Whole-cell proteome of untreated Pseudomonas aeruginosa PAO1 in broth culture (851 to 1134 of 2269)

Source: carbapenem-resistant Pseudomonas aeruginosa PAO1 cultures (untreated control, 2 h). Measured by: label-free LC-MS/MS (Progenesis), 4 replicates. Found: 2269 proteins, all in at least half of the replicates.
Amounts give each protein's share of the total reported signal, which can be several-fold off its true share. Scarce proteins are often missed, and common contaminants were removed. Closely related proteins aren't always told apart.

rank	id	protein	share (ppm)
851	rpiA	Ribose-5-phosphate isomerase A	74
852	lepA	Elongation factor 4	74
853	PA0469	hypothetical protein	74
854	PA0038	hypothetical protein	74
855	PA5027	hypothetical protein	74
856	hscA	Chaperone protein HscA homolog	74
857	dxs	1-deoxy-D-xylulose-5-phosphate synthase	73
858	PA1673	Bacteriohemerythrin	73
859	ileS	Isoleucine--tRNA ligase	73
860	mmsA	Methylmalonate-semialdehyde dehydrogenase [acylating]	73
861	PA4785	probable acyl-CoA thiolase	73
862	PA3205	hypothetical protein	73
863	PA4645	probable purine/pyrimidine phosphoribosyl transferase	73
864	dauB	NAD(P)H-dependent anabolic L-arginine dehydrogenase DauB	73
865	PA0838	probable glutathione peroxidase	73
866	topA	DNA topoisomerase 1	72
867	PA3615	hypothetical protein	72
868	lptD	LPS-assembly protein LptD	72
869	PA1582	succinate dehydrogenase (D subunit)	72
870	msbA	ATP-dependent lipid A-core flippase	71
871	gap	Glyceraldehyde-3-phosphate dehydrogenase	71
872	PA0295	probable periplasmic polyamine binding protein	71
873	pilR	Response regulator protein PilR	71
874	PA0195	putative NAD(P) transhydrogenase, subunit alpha part 1	70
875	PA4356	xenobiotic reductase	70
876	PA4841	Uncharacterized Nudix hydrolase PA4841	70
877	PA5563	chromosome partitioning protein Soj	70
878	PA5136	hypothetical protein	70
879	rpoZ	DNA-directed RNA polymerase subunit omega	70
880	PA2040	Glutamylpolyamine synthetase	70
881	PA4446	AlgW protein	70
882	prfC	Peptide chain release factor 3	70
883	PA1950	ribokinase	70
884	gmd	GDP-mannose 4,6-dehydratase	69
885	minE	Cell division topological specificity factor	69
886	PA2530	hypothetical protein	69
887	PA4576	probable ATP-dependent protease	69
888	tssK1	Type VI secretion system baseplate component TssK1	69
889	PA1689	conserved hypothetical protein	69
890	PA5209	hypothetical protein	68
891	PA5343	hypothetical protein	68
892	rluB	Ribosomal large subunit pseudouridine synthase B	68
893	mucB	Sigma factor AlgU regulatory protein MucB	68
894	lipA	Lipoyl synthase	67
895	pstB	Phosphate import ATP-binding protein PstB	67
896	pta	Phosphate acetyltransferase	67
897	nadA	Quinolinate synthase	67
898	PA3865	probable amino acid binding protein	67
899	PA4722	probable aminotransferase	67
900	PA4487		67
901	hemE	Uroporphyrinogen decarboxylase	67
902	PA4336	conserved hypothetical protein	67
903	hchA	Protein/nucleic acid deglycase HchA	66
904	ttcA	tRNA-cytidine(32) 2-sulfurtransferase	66
905	PA0587	conserved hypothetical protein	66
906	ppnP	Pyrimidine/purine nucleoside phosphorylase	66
907	PA3083	aminopeptidase N	66
908	PA0387	dITP/XTP pyrophosphatase	66
909	PA2110	hypothetical protein	65
910	PA4020	UDP-N-acetylmuramate:L-alanyl-gamma-D-glutamyl-meso-diaminopimelate ligase	65
911	PA1087	flagellar hook-associated protein type 3 FlgL	65
912	PA4459	Lipopolysaccharide export system protein LptC	65
913	lpxA	Acyl-[acyl-carrier-protein]--UDP-N-acetylglucosamine O-acyltransferase	65
914	PA4533	hypothetical protein	65
915	PA0364	probable oxidoreductase	65
916	pilO	Type IV pilus inner membrane component PilO	64
917	ddlB	D-alanine--D-alanine ligase B	64
918	pchF	Pyochelin synthetase PchF	64
919	PA3726	conserved hypothetical protein	64
920	PA0298	Glutamylpolyamine synthetase	64
921	mmsB	3-hydroxyisobutyrate dehydrogenase	64
922	PA2973	probable peptidase	64
923	PA3708	probable chemotaxis transducer	64
924	PA4222	probable ATP-binding component of ABC transporter	63
925	PA3427	probable short-chain dehydrogenases	63
926	PA5004		63
927	PA0302	polyamine transport protein PotG	63
928	PA3351		63
929	eda	2-dehydro-3-deoxy-phosphogluconate aldolase	63
930	PA3924	probable medium-chain acyl-CoA ligase	63
931	dcd	dCTP deaminase	63
932	PA3858	probable amino acid-binding protein	63
933	PA2871	hypothetical protein	62
934	PA3004	S-methyl-5'-thioinosine phosphorylase	62
935	PA3833	hypothetical protein	62
936	proC	Pyrroline-5-carboxylate reductase	62
937	PA1440	hypothetical protein	62
938	ccmE	Cytochrome c-type biogenesis protein CcmE	62
939	pgl	6-phosphogluconolactonase	61
940	PA5305	conserved hypothetical protein	61
941	PA3641	probable amino acid permease	61
942	PA4445	GTP cyclohydrolase 1 type 2 homolog	61
943	PA5001	cell surface-sugar biosynthetic glycosyltransferase, Ssg	61
944	mtnB	Methylthioribulose-1-phosphate dehydratase	61
945	PA4440	hypothetical protein	61
946	PA4972	hypothetical protein	60
947	PA5317	probable binding protein component of ABC dipeptide transporter	60
948	pmrA	Response regulator protein PmrA	60
949	PA3559	probable nucleotide sugar dehydrogenase	60
950	PA2304		60
951	PA2367		60
952	prfA	Peptide chain release factor 1	60
953	PA2770	Uncharacterized isomerase PA2770	60
954	PA4693	phosphatidylserine synthase	60
955	ispF	2-C-methyl-D-erythritol 2,4-cyclodiphosphate synthase	60
956	nagZ	Beta-hexosaminidase	60
957	aprD	Alkaline protease secretion ATP-binding protein AprD	59
958	pilT	Type IV pilus retractation ATPase PilT	59
959	PA2971	conserved hypothetical protein	59
960	rsmH	Ribosomal RNA small subunit methyltransferase H	59
961	PA4058	hypothetical protein	59
962	rhdA	Thiosulfate sulfurtransferase	59
963	panB2	3-methyl-2-oxobutanoate hydroxymethyltransferase 2	59
964	PA4685	hypothetical protein	59
965	PA0840	probable oxidoreductase	59
966	PA2016	regulator of liu genes	58
967	PA4224	pyochelin biosynthetic protein PchG	58
968	PA4561	riboflavin kinase/FAD synthase	58
969	pctB/bdlA	Methyl-accepting chemotaxis protein PctB	58
970	bauC	Malonate-semialdehyde dehydrogenase	58
971	PA0374	cell division protein FtsE	57
972	dadX	Alanine racemase, catabolic	57
973	fliA	RNA polymerase sigma factor FliA	57
974	minC	Probable septum site-determining protein MinC	57
975	PA0318	conserved hypothetical protein	57
976	cspA	Major cold shock protein CspA	57
977	zwf	Glucose-6-phosphate 1-dehydrogenase	57
978	PA3697	hypothetical protein	57
979	parE	DNA topoisomerase 4 subunit B	56
980	PA4373	hypothetical protein	56
981	kdsB	3-deoxy-manno-octulosonate cytidylyltransferase	56
982	PA3123	conserved hypothetical protein	56
983	PA4491		56
984	prmA	Ribosomal protein L11 methyltransferase	56
985	PA5190	NAD(P)H quinone oxidoreductase	55
986	pprB	Two-component response regulator PprB	55
987	metN2	Methionine import ATP-binding protein MetN 2	55
988	PA5481	Uncharacterized protein PA5481	55
989	PA3539	UPF0246 protein PA3539	55
990	PA3859	carboxylesterase	55
991	PA2797	hypothetical protein	55
992	proB	Glutamate 5-kinase	55
993	ung	Uracil-DNA glycosylase	55
994	PA1228	hypothetical protein	55
995	dapF	Diaminopimelate epimerase	55
996	rimO	Ribosomal protein uS12 methylthiotransferase RimO	55
997	PA2831	conserved hypothetical protein	55
998	PA0665	conserved hypothetical protein	55
999	PA5340	hypothetical protein	55
1000	PA2592	Putrescine/agmatine-binding protein	54
1001	PA3341	probable transcriptional regulator	54
1002	PA0558	conserved hypothetical protein	54
1003	tssB1	Type VI secretion system sheath protein TssB1	54
1004	PA1816	DNA polymerase III, epsilon chain	54
1005	PA0659	hypothetical protein	54
1006	PA4477	cytoplasmic axial filament protein	54
1007	PA3353	hypothetical protein	54
1008	PA2012	methylcrotonyl-CoA carboxylase, alpha-subunit (biotin-containing)	54
1009	ispH	4-hydroxy-3-methylbut-2-enyl diphosphate reductase	54
1010	PA0375	cell division protein FtsX	54
1011	PA3828	Lipopolysaccharide export system permease protein LptF	53
1012	ctpH	Methyl-accepting chemotaxis protein CtpH	52
1013	PA1608	probable chemotaxis transducer	52
1014	PA1064	hypothetical protein	52
1015	cysA	Sulfate/thiosulfate import ATP-binding protein CysA	52
1016	PA2544	hypothetical protein	52
1017	PA0354	conserved hypothetical protein	52
1018	PA3225	probable transcriptional regulator	51
1019	PA5320	Phosphopantothenoylcysteine synthase/(R)-4'-phospho-N-pantothenoylcysteine decarboxylase	51
1020	PA1093	hypothetical protein	51
1021	eco	Ecotin	51
1022	pilN	Type IV pilus inner membrane component PilN	51
1023	PA1494	mucoidy inhibitor gene A	51
1024	PA2902	hypothetical protein	51
1025	PA4199	probable acyl-CoA dehydrogenase	51
1026	tagJ	Type VI secretion system accessory component TagJ	51
1027	PA4286	hypothetical protein	50
1028	PA3965	probable transcriptional regulator	50
1029	apeB	Probable M18 family aminopeptidase 2	50
1030	PA4793	hypothetical protein	50
1031	PA1894	hypothetical protein	50
1032	dut	Deoxyuridine 5'-triphosphate nucleotidohydrolase	50
1033	PA0126	hypothetical protein	50
1034	PA4005	conserved hypothetical protein	50
1035	arnC	Undecaprenyl-phosphate 4-deoxy-4-formamido-L-arabinose transferase	49
1036	pctA	Methyl-accepting chemotaxis protein PctA	49
1037	PA1009	hypothetical protein	49
1038	PA4035	hypothetical protein	49
1039	PA2980	UPF0434 protein PA2980	49
1040	PA0919	alanyl-phosphatidylglycerol hydrolase	48
1041	PA3352	hypothetical protein	48
1042	PA0420	adenosylmethionine-8-amino-7-oxononanoate aminotransferase	48
1043	trpD	Anthranilate phosphoribosyltransferase	48
1044	dsbE	Thiol:disulfide interchange protein DsbE	48
1045	PA3047	probable D-alanyl-D-alanine carboxypeptidase	48
1046	PA0040	conserved hypothetical protein	48
1047	dctD	C4-dicarboxylate transport transcriptional regulatory protein DctD	47
1048	PA4971	adenosine diphosphate sugar pyrophosphatase	47
1049	PA1069	hypothetical protein	47
1050	PA1623	conserved hypothetical protein	47
1051	gmk	Guanylate kinase	47
1052	braG	High-affinity branched-chain amino acid transport ATP-binding protein BraG	47
1053	PA4778	Uncharacterized HTH-type transcriptional regulator PA4778	47
1054	PA4314	formyltetrahydrofolate deformylase	47
1055	ppk	Polyphosphate kinase	47
1056	ureC	Urease subunit alpha	47
1057	PA3975	phosphomethylpyrimidine kinase	47
1058	PA1068	probable heat shock protein (hsp90 family)	47
1059	pchE	Pyochelin synthetase PchE	47
1060	pqsH	2-heptyl-3-hydroxy-4(1H)-quinolone synthase	47
1061	PA0955	hypothetical protein	47
1062	mnmA	tRNA-specific 2-thiouridylase MnmA	46
1063	PA3170	conserved hypothetical protein	46
1064	PA2080	kynureninase KynU	46
1065	fliG	Flagellar motor switch protein FliG	46
1066	PA3732	Uncharacterized protein	46
1067	PA3535	probable serine protease	46
1068	leuC	3-isopropylmalate dehydratase large subunit	46
1069	PA2957	probable transcriptional regulator	46
1070	amgK	N-acetylmuramate/N-acetylglucosamine kinase	46
1071	PA2044	hypothetical protein	46
1072	PA5497	class II (cobalamin-dependent) ribonucleotide-diphosphate reductase subunit, NrdJa	46
1073	tmk	Thymidylate kinase	45
1074	PA3214	hypothetical protein	45
1075	thyA	Thymidylate synthase	45
1076	PA4458	conserved hypothetical protein	45
1077	tgt	Queuine tRNA-ribosyltransferase	45
1078	PA0848	alkyl hydroperoxide reductase , AhpB	45
1079	nqrF	Na(+)-translocating NADH-quinone reductase subunit F	45
1080	PA0935	conserved hypothetical protein	44
1081	PA0075		44
1082	PA3208	conserved hypothetical protein	44
1083	PA5061	conserved hypothetical protein	44
1084	PA2581	hypothetical protein	44
1085	PA3561	1-phosphofructokinase	44
1086	aroQ	Monofunctional chorismate mutase	44
1087	PA3440.1	Uncharacterized protein	44
1088	PA0455	RNA helicase DbpA	44
1089	PA2290	glucose dehydrogenase	44
1090	engB	Probable GTP-binding protein EngB	44
1091	PA4489	Alpha-2-macroglobulin homolog	44
1092	PA5221	probable FAD-dependent monooxygenase	43
1093	PA5125	two-component response regulator NtrC	43
1094	PA2443	L-serine dehydratase	42
1095	PA4438	conserved hypothetical protein	42
1096	PA2813	probable glutathione S-transferase	42
1097	PA4606	conserved hypothetical protein	42
1098	PA2504	hypothetical protein	42
1099	PA3925	probable acyl-CoA thiolase	42
1100	PA3989	DNA polymerase III, delta subunit	42
1101	PA2815	probable acyl-CoA dehydrogenase	42
1102	PA3698	hypothetical protein	41
1103	ubiD	3-octaprenyl-4-hydroxybenzoate carboxy-lyase	41
1104	PA5438	probable transcriptional regulator	41
1105	PA5308	leucine-responsive regulatory protein	41
1106	tsi7	Immune protein Tsi7	41
1107	PA1560	hypothetical protein	41
1108	PA1033	probable glutathione S-transferase	41
1109	PA4115	conserved hypothetical protein	41
1110	PA0783	sodium/proline symporter PutP	41
1111	coq7	3-demethoxyubiquinol 3-hydroxylase	40
1112	yfiB	Outer-membrane lipoprotein YfiB	40
1113	PA3838	probable ATP-binding component of ABC transporter	40
1114	PA3908	hypothetical protein	40
1115	PA4001	soluble lytic transglycosylase B	40
1116	parC	DNA topoisomerase 4 subunit A	40
1117	fleN	Antiactivator FleN	40
1118	PA2776	FAD-dependent oxidoreductase	40
1119	dsdA	Probable D-serine dehydratase	39
1120	ribA	GTP cyclohydrolase-2	39
1121	atpB	ATP synthase subunit a	39
1122	rppH	RNA pyrophosphohydrolase	39
1123	PA1832	probable protease	39
1124	PA0604		39
1125	PA1043	hypothetical protein	39
1126	PA5152	probable ATP-binding component of ABC transporter	39
1127	mtnA	Methylthioribose-1-phosphate isomerase	39
1128	aroE	Shikimate dehydrogenase (NADP(+))	39
1129	gloA	Lactoylglutathione lyase	39
1130	dxr	1-deoxy-D-xylulose 5-phosphate reductoisomerase	39
1131	PA3849	Nucleoid-associated protein PA3849	39
1132	PA3659	probable aminotransferase	39
1133	PA3468	conserved hypothetical protein	39
1134	PA1554	Cytochrome c oxidase, cbb3-type, CcoN subunit	39